Title: NCU10498, 60S ribosomal protein L35 in Neurospora crassa

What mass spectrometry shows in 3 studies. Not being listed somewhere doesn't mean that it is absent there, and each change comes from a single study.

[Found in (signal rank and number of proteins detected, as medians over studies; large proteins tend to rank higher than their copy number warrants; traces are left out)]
- cultured cells — #250 of 3200 (2 studies, 89 to 420)
- mycelium — #1200 of 3600 (1 study)
- conidia — #1300 of 3600 (1 study)